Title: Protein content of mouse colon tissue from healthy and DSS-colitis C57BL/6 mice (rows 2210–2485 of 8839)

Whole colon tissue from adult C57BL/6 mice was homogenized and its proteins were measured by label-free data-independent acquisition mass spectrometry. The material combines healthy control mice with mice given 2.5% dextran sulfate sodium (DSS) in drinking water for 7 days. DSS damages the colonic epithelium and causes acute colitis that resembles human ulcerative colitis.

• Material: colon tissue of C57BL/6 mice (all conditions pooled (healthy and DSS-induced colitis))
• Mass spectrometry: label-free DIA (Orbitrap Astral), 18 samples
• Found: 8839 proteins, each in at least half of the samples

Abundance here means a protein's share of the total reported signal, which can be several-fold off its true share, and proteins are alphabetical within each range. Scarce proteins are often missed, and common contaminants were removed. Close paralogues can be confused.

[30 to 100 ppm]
Gene	Protein id	Protein
Aamdc	Q8R0P4	Mth938 domain-containing protein
Abi2	P62484	Abl interactor 2
Abr	Q5SSL4	Active breakpoint cluster region-related protein
Acad11	Q80XL6	Acyl-CoA dehydrogenase family member 11
Acin1	Q9JIX8	Apoptotic chromatin condensation inducer in the nucleus
Acp6	Q8BP40	Lysophosphatidic acid phosphatase type 6
Acsl4	Q9QUJ7	Long-chain-fatty-acid--CoA ligase 4
Add2	Q9QYB8	Beta-adducin
Adprh	P54923	ADP-ribosylhydrolase ARH1
Aldh5a1	Q8BWF0	Succinate-semialdehyde dehydrogenase, mitochondrial
Alg5	Q9DB25	Dolichyl-phosphate beta-glucosyltransferase
Amdhd2	Q8JZV7	N-acetylglucosamine-6-phosphate deacetylase
Anapc5	Q8BTZ4	Anaphase-promoting complex subunit 5
Ankfn1	A0A571BF63	Ankyrin-repeat and fibronectin type III domain-containing 1
Aoc1	Q8JZQ5	Diamine oxidase [copper-containing]
Ap1s1	P61967	AP-1 complex subunit sigma-1A
Ap3b2	Q9JME5	AP-3 complex subunit beta-2
Aqp4	P55088	Aquaporin-4
Arhgef10l	A2AWP8	Rho guanine nucleotide exchange factor 10-like protein
Arid1a	A2BH40	AT-rich interactive domain-containing protein 1A
Arl6ip1	Q9JKW0	ADP-ribosylation factor-like protein 6-interacting protein 1
Armc1	Q9D7A8	Armadillo repeat-containing protein 1
Atp13a1	Q9EPE9	Endoplasmic reticulum transmembrane helix translocase
Atp6v1c1	Q9Z1G3	V-type proton ATPase subunit C 1
Atp8b1	Q148W0	Phospholipid-transporting ATPase IC
Auh	Q9JLZ3	Methylglutaconyl-CoA hydratase, mitochondrial
Bcl2l14	Q9CPT0	Apoptosis facilitator Bcl-2-like protein 14
Bclaf1	Q8K019	Bcl-2-associated transcription factor 1
Bles03	Q8VD62	UPF0696 protein C11orf68 homolog
Brd2	Q7JJ13	Bromodomain-containing protein 2
Cacna2d1	O08532	Voltage-dependent calcium channel subunit alpha-2/delta-1
Camk1	Q91YS8	Calcium/calmodulin-dependent protein kinase type 1
Camk2g	Q923T9	Calcium/calmodulin-dependent protein kinase type II subunit gamma
Casp6	O08738	Caspase-6
Cbr2	P08074	Carbonyl reductase [NADPH] 2
Cbr4	Q91VT4	3-oxoacyl-[acyl-carrier-protein] reductase
Ccar1	Q8CH18	Cell division cycle and apoptosis regulator protein 1
Ccs	Q9WU84	Copper chaperone for superoxide dismutase
Cd151	O35566	CD151 antigen
Cd36	Q08857	Platelet glycoprotein 4
Cdk5rap3	Q99LM2	CDK5 regulatory subunit-associated protein 3
Cers2	Q924Z4	Ceramide synthase 2
Cers6	Q8C172	Ceramide synthase 6
Chd4	Q6PDQ2	Chromodomain-helicase-DNA-binding protein 4
Chmp1a	Q921W0	Charged multivesicular body protein 1a
Cmpk2	Q3U5Q7	UMP-CMP kinase 2, mitochondrial
Cnot1	Q6ZQ08	CCR4-NOT transcription complex subunit 1
Cnpy3	Q9DAU1	Protein canopy homolog 3
Commd2	Q8BXC6	COMM domain-containing protein 2
Cops4	O88544	COP9 signalosome complex subunit 4
Cops8	Q8VBV7	COP9 signalosome complex subunit 8
Cpd	O89001	Carboxypeptidase D
Cpq	Q9WVJ3	Carboxypeptidase Q
Cul1	Q9WTX6	Cullin-1
Cul2	Q9D4H8	Cullin-2
Cul4b	A2A432	Cullin-4B
Cyba	Q61462	Cytochrome b-245 light chain
Cyp4f14	Q9EP75	Leukotriene-B4 omega-hydroxylase 3
Ddi2	A2ADY9	Protein DDI1 homolog 2
Ddx42	Q810A7	ATP-dependent RNA helicase DDX42
Dip2b	Q3UH60	Disco-interacting protein 2 homolog B
Dock1	Q8BUR4	Dedicator of cytokinesis protein 1
Drg2	Q9QXB9	Developmentally-regulated GTP-binding protein 2
Dtx3l	Q3UIR3	E3 ubiquitin-protein ligase DTX3L
Dus3l	Q91XI1	tRNA-dihydrouridine(47) synthase [NAD(P)(+)]-like
Dut	Q9CQ43	Deoxyuridine 5'-triphosphate nucleotidohydrolase
Dynlt1	P51807	Dynein light chain Tctex-type 1
Eci2	Q9WUR2	Enoyl-CoA delta isomerase 2
Eefsec	Q9JHW4	Selenocysteine-specific elongation factor
Efl1	Q8C0D5	Elongation factor-like GTPase 1
Elp3	Q9CZX0	Elongator complex protein 3
Emc3	Q99KI3	ER membrane protein complex subunit 3
Emc8	O70378	ER membrane protein complex subunit 8
Emilin1	Q99K41	EMILIN-1
Enah	Q03173	Protein enabled homolog
Epha7	Q61772	Ephrin type-A receptor 7
Eps15l1	Q60902	Epidermal growth factor receptor substrate 15-like 1
Ermp1	Q3UVK0	Endoplasmic reticulum metallopeptidase 1
Fads2	Q9Z0R9	Acyl-CoA 6-desaturase
Faf1	P54731	FAS-associated factor 1
Faf2	Q3TDN2	FAS-associated factor 2
Fermt1	P59113	Fermitin family homolog 1
Fermt3	Q8K1B8	Fermitin family homolog 3
Flot2	Q60634	Flotillin-2
Fndc3a	Q8BX90	Fibronectin type-III domain-containing protein 3A
Fnta	Q61239	Protein farnesyltransferase/geranylgeranyltransferase type-1 subunit alpha
Fxr2	Q9WVR4	RNA-binding protein FXR2
Gabarapl1	Q8R3R8	Gamma-aminobutyric acid receptor-associated protein-like 1
Gak	Q99KY4	Cyclin-G-associated kinase
Galnt1	O08912	Polypeptide N-acetylgalactosaminyltransferase 1
Gba1	P17439	Lysosomal acid glucosylceramidase
Gga1	Q8R0H9	ADP-ribosylation factor-binding protein GGA1
Ggt5	Q9Z2A9	Glutathione hydrolase 5 proenzyme
Gimap4	Q99JY3	GTPase IMAP family member 4
Gm12250	Q0GUM3	Interferon-gamma-inducible GTPase 10
Gm2a	Q60648	Ganglioside GM2 activator
Gna13	P27601	Guanine nucleotide-binding protein subunit alpha-13
Gnl1	P36916	Guanine nucleotide-binding protein-like 1
Gnpda1	O88958	Glucosamine-6-phosphate deaminase 1
Golga2	Q921M4	Golgin subfamily A member 2
Gpc4	P51655	Glypican-4
Gsk3b	Q9WV60	Glycogen synthase kinase-3 beta
Gstk1	Q9DCM2	Glutathione S-transferase kappa 1
Hdgfl3	Q9JMG7	Hepatoma-derived growth factor-related protein 3
Hectd3	Q3U487	E3 ubiquitin-protein ligase HECTD3
Hnrnpdl	Q9Z130	Heterogeneous nuclear ribonucleoprotein D-like
Hspa14	Q99M31	Heat shock 70 kDa protein 14
Hspb8	Q9JK92	Heat shock protein beta-8
Ido1	P28776	Indoleamine 2,3-dioxygenase 1
Ifi204	P0DOV2	Interferon-activable protein 204
Ifih1	Q8R5F7	Interferon-induced helicase C domain-containing protein 1
Igkv12-41	P01635	Immunoglobulin kappa chain variable 12-41
Igkv6-17	P01633	Immunoglobulin kappa chain variable 6-17
Il1rn	P25085	Interleukin-1 receptor antagonist protein
Ilvbl	Q8BU33	2-hydroxyacyl-CoA lyase 2
Ina	P46660	Alpha-internexin
Ipo11	Q8K2V6	Importin-11
Ipo4	Q8VI75	Importin-4
Irf2bpl	Q8K3X4	Probable E3 ubiquitin-protein ligase IRF2BPL
Isoc2a	P85094	Isochorismatase domain-containing protein 2A
Itih4	A6X935	Inter alpha-trypsin inhibitor, heavy chain 4
Kif1c	O35071	Kinesin-like protein KIF1C
Kpna4	O35343	Importin subunit alpha-3
Kpna6	O35345	Importin subunit alpha-7
Larp1	Q6ZQ58	La-related protein 1
Larp4	Q8BWW4	La-related protein 4
Lars2	Q8VDC0	Probable leucine--tRNA ligase, mitochondrial
Lclat1	Q3UN02	Lysocardiolipin acyltransferase 1
Ldb3	Q9JKS4	LIM domain-binding protein 3
Lin7c	O88952	Protein lin-7 homolog C
Lipa	Q9Z0M5	Lysosomal acid lipase/cholesteryl ester hydrolase
Litaf	Q9JLJ0	Lipopolysaccharide-induced tumor necrosis factor-alpha factor homolog
Lnpk	Q7TQ95	Endoplasmic reticulum junction formation protein lunapark
Lpcat2	Q8BYI6	Lysophosphatidylcholine acyltransferase 2
Lrrc40	Q9CRC8	Leucine-rich repeat-containing protein 40
Lrrc47	Q505F5	Leucine-rich repeat-containing protein 47
Lsm2	O35900	U6 snRNA-associated Sm-like protein LSm2
Luc7l3	Q5SUF2	Luc7-like protein 3
Ly6c1	P0CW02	Lymphocyte antigen 6C1
Lyn	P25911	Tyrosine-protein kinase Lyn
Lyz2	P08905	Lysozyme C-2
Mad2l1	Q9Z1B5	Mitotic spindle assembly checkpoint protein MAD2A
Magoh	P61327	Protein mago nashi homolog
Man1a1	P45700	Mannosyl-oligosaccharide 1,2-alpha-mannosidase IA
Man1a2	P39098	Mannosyl-oligosaccharide 1,2-alpha-mannosidase IB
Map1lc3b	Q9CQV6	Microtubule-associated protein 1 light chain 3 beta
Mapk14	P47811	Mitogen-activated protein kinase 14
Mcm4	P49717	DNA replication licensing factor MCM4
Metap1	Q8BP48	Methionine aminopeptidase 1
Mgat2	Q921V5	Alpha-1,6-mannosyl-glycoprotein 2-beta-N-acetylglucosaminyltransferase
Mob2	Q8VI63	MOB kinase activator 2
Mrpl10	Q3TBW2	Large ribosomal subunit protein uL10m
Mrpl17	Q9D8P4	Large ribosomal subunit protein bL17m
Mrpl21	Q9D1N9	Large ribosomal subunit protein bL21m
Mrpl22	Q8BU88	Large ribosomal subunit protein uL22m
Mrpl24	Q9CQ06	Large ribosomal subunit protein uL24m
Mrpl37	Q921S7	Large ribosomal subunit protein mL37
Mrpl45	Q9D0Q7	Large ribosomal subunit protein mL45
Mrps16	Q9CPX7	Small ribosomal subunit protein bS16m
Mrps17	Q9CQE3	Small ribosomal subunit protein uS17m
Mrps35	Q8BJZ4	Small ribosomal subunit protein mS35
Mt-Cyb	P00158	Cytochrome b
Mt1	P02802	Metallothionein-1
Mt2	P02798	Metallothionein-2
Mtch1	Q791T5	Mitochondrial carrier homolog 1
Mtx2	O88441	Metaxin-2
Mup6/Mup11	P02762	Major urinary protein 6
Mxra7	Q9CZH7	Matrix-remodeling-associated protein 7
Myef2	Q8C854	Myelin expression factor 2
Myo18a	Q9JMH9	Unconventional myosin-XVIIIa
Naa25	Q8BWZ3	N-alpha-acetyltransferase 25, NatB auxiliary subunit
Naa50	Q6PGB6	N-alpha-acetyltransferase 50
Ncapd2	Q8K2Z4	Condensin complex subunit 1
Ndrg3	Q9QYF9	Protein NDRG3
Ndufa3	Q9CQ91	NADH dehydrogenase [ubiquinone] 1 alpha subcomplex subunit 3
Ndufaf2	Q59J78	NADH dehydrogenase [ubiquinone] 1 alpha subcomplex assembly factor 2
Nhlrc2	Q8BZW8	NHL repeat-containing protein 2
Nmral1	Q8K2T1	NmrA-like family domain-containing protein 1
Npm3	Q9CPP0	Nucleoplasmin-3
Nrbp2	Q91V36	Nuclear receptor-binding protein 2
Nudt16	Q6P3D0	U8 snoRNA-decapping enzyme
Nudt21	Q9CQF3	Cleavage and polyadenylation specificity factor subunit 5
Nup155	Q99P88	Nuclear pore complex protein Nup155
Otc	P11725	Ornithine transcarbamylase, mitochondrial
Oxa1l	Q8BGA9	Mitochondrial inner membrane protein OXA1L
P84750	P84750	Ig kappa chain V region Mem5
Parp3	Q3ULW8	Protein mono-ADP-ribosyltransferase PARP3
Parvb	Q9ES46	Beta-parvin
Pctp	P53808	Phosphatidylcholine transfer protein
Pdk3	Q922H2	[Pyruvate dehydrogenase (acetyl-transferring)] kinase isozyme 3, mitochondrial
Pfkm	P47857	ATP-dependent 6-phosphofructokinase, muscle type
Pgam5	Q8BX10	Serine/threonine-protein phosphatase PGAM5, mitochondrial
Pitrm1	Q8K411	Presequence protease, mitochondrial
Pld4	Q8BG07	5'-3' exonuclease PLD4
Plin3	Q9DBG5	Perilipin-3
Plvap	Q91VC4	Plasmalemma vesicle-associated protein
Ppcs	Q8VDG5	Phosphopantothenate--cysteine ligase
Ppih	Q9D868	Peptidyl-prolyl cis-trans isomerase H
Ppm1b	P36993	Protein phosphatase 1B
Ppp2r5c	Q60996	Serine/threonine-protein phosphatase 2A 56 kDa regulatory subunit gamma isoform
Ppp6r1	Q7TSI3	Serine/threonine-protein phosphatase 6 regulatory subunit 1
Ppp6r3	Q922D4	Serine/threonine-protein phosphatase 6 regulatory subunit 3
Prpf38b	Q80SY5	Pre-mRNA-splicing factor 38B
Prpf4	Q9DAW6	U4/U6 small nuclear ribonucleoprotein Prp4
Prrc2c	Q3TLH4	Protein PRRC2C
Prxl2a	Q9CYH2	Peroxiredoxin-like 2A
Pspc1	Q8R326	Paraspeckle component 1
Pycr2	Q922Q4	Pyrroline-5-carboxylate reductase 2
Rab27a	Q9ERI2	Ras-related protein Rab-27A
Rap2a	Q80ZJ1	Ras-related protein Rap-2a
Rbbp7	Q60973	Histone-binding protein RBBP7
Rcn1	Q05186	Reticulocalbin-1
Rcn2	Q8BP92	Reticulocalbin-2
Rhpn2	Q8BWR8	Rhophilin-2
Rnmt	Q9D0L8	mRNA cap guanine-N(7) methyltransferase
Rock1	P70335	Rho-associated protein kinase 1
Rock2	P70336	Rho-associated protein kinase 2
Rpa1	Q8VEE4	Replication protein A 70 kDa DNA-binding subunit
RtcA	Q9D7H3	RNA 3'-terminal phosphate cyclase
S100a1	P56565	Protein S100-A1
Safb	D3YXK2	Scaffold attachment factor B1
Scamp1	Q8K021	Secretory carrier-associated membrane protein 1
Scgn	Q91WD9	Secretagogin
Sco1	Q5SUC9	Protein SCO1 homolog, mitochondrial
Scpep1	Q920A5	Retinoid-inducible serine carboxypeptidase
Septin8	Q8CHH9	Septin-8
Sf1	Q64213	Splicing factor 1
Skt	A2AQ25	Sickle tail protein
Slc25a22	Q9D6M3	Mitochondrial glutamate carrier 1
Slc26a3	Q9WVC8	Chloride anion exchanger
Slc35b2	Q91ZN5	Adenosine 3'-phospho 5'-phosphosulfate transporter 1
Slc6a14	Q9JMA9	Sodium- and chloride-dependent neutral and basic amino acid transporter B(0+)
Smchd1	Q6P5D8	Structural maintenance of chromosomes flexible hinge domain-containing protein 1
Smpd2	O70572	Sphingomyelin phosphodiesterase 2
Snx6	Q6P8X1	Sorting nexin-6
Son	Q9QX47	Protein SON
Sort1	Q6PHU5	Sortilin
Spint2	Q9WU03	Kunitz-type protease inhibitor 2
Sptlc1	O35704	Serine palmitoyltransferase 1
Sra1	Q80VJ2	Steroid receptor RNA activator 1
Srsf9	Q9D0B0	Serine/arginine-rich splicing factor 9
Stk39	Q9Z1W9	STE20/SPS1-related proline-alanine-rich protein kinase
Stxbp3	Q60770	Syntaxin-binding protein 3
Suox	Q8R086	Sulfite oxidase, mitochondrial
Surf6	P70279	Surfeit locus protein 6
Syk	P48025	Tyrosine-protein kinase SYK
Tbc1d20	Q9D9I4	TBC1 domain family member 20
Tfam	P40630	Transcription factor A, mitochondrial
Tln2	Q71LX4	Talin-2
Tma7	Q8K003	Translation machinery-associated protein 7
Tmem11	Q8BK08	Transmembrane protein 11, mitochondrial
Tmem160	Q9D938	Transmembrane protein 160
Tmx2	Q9D710	Thioredoxin-related transmembrane protein 2
Tmx3	Q8BXZ1	Protein disulfide-isomerase TMX3
Tns3	Q5SSZ5	Tensin-3
Tor1aip1	Q921T2	Torsin-1A-interacting protein 1
Tor1aip2	Q8BYU6	Torsin-1A-interacting protein 2
Tpx2	A2APB8	Targeting protein for Xklp2
Triobp	Q99KW3	TRIO and F-actin-binding protein
Trp53i11	Q4QQM4	Tumor protein p53-inducible protein 11
Tsg101	Q61187	Tumor susceptibility gene 101 protein
Tspan13	Q9D8C2	Tetraspanin-13
Ttc39a	A2ACP1	Tetratricopeptide repeat protein 39A
Ttn	A2ASS6	Titin
Tut4	B2RX14	Terminal uridylyltransferase 4
Txn2	P97493	Thioredoxin, mitochondrial
Ube2h	P62257	Ubiquitin-conjugating enzyme E2 H
Usp3	Q91W36	Ubiquitin carboxyl-terminal hydrolase 3
Vbp1	P61759	Prefoldin subunit 3
Vkorc1l1	Q6TEK5	Vitamin K epoxide reductase complex subunit 1-like protein 1
Vps33a	Q9D2N9	Vacuolar protein sorting-associated protein 33A
Vti1b	O88384	Vesicle transport through interaction with t-SNAREs homolog 1B
Wdr43	Q6ZQL4	WD repeat-containing protein 43
Wdr5	P61965	WD repeat-containing protein 5
Xrn2	Q9DBR1	5'-3' exoribonuclease 2
Zwint	Q9CQU5	Outer kinetochore KNL1 complex subunit ZWINT